## ER membrane protein complex subunit 5 (Mmgt1), Rattus norvegicus

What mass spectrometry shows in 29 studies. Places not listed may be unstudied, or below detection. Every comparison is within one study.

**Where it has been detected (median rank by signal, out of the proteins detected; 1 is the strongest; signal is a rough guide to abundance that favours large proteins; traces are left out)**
  kidney tubules [#950 of 5900 (1 study)]
  INS-1E cells [#2000 of 10000 (1 study)]
  PC12 cells [#1400 of 3600 (1 study)]
  glomerulus [#1800 of 6200 (1 study)]
  liver [#1600 of 4300 (4 studies, 620 to 2600)]
  R28 cells [#1700 of 4200 (1 study)]
  frontal cortex [#1800 of 4800 (1 study)]
  primary hepatocytes [#1400 of 2200 (1 study)]
  cardiomyocytes [#2300 of 4700 (2 studies, 1500 to 3100)]
  hippocampus [#3000 of 8000 (3 studies, 2100 to 5400)]
  cultured neuronal cells [#2900 of 6300 (1 study)]
  bone marrow mesenchymal stromal cells [#3200 of 7300 (1 study)]
  spinal cord [#3000 of 5500 (2 studies, 2000 to 4100)]
  heart [#3500 of 6500 (2 studies, 2400 to 4500)]
  INS-1 cells [#3200 of 5000 (1 study)]
  left ventricle [#3500 of 5400 (1 study)]
  NR8383 cells [#3700 of 6000 (1 study)]
  kidney [#3900 of 6500 (2 studies, 3000 to 4900)]
  neurointermediate lobe of pituitary [#4800 of 7000 (1 study)]

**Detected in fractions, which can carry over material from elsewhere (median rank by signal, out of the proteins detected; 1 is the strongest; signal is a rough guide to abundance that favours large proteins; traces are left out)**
  INS-1E cells, membranes [#1200 of 9300 (1 study)]
  brain, synaptic vesicles [#910 of 3200 (1 study)]

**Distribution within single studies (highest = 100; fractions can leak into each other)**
  fractions of INS-1E cells: membranes 100, whole 55, nucleus 15

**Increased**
  hypoxia-ischemia with placebo vs sham surgery — right brain hemisphere of postnatal day 7 Wistar rat pups — 1.6× (n=12)

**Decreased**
  7-day myotubes vs undifferentiated myoblasts — membrane-enriched fraction of rat L6 myoblast cell line differentiated into myotubes — 1.3× (n=3)

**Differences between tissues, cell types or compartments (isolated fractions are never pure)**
  nucleus vs total lysate — Rattus norvegicus INS-1E cells — 4× lower (n=3)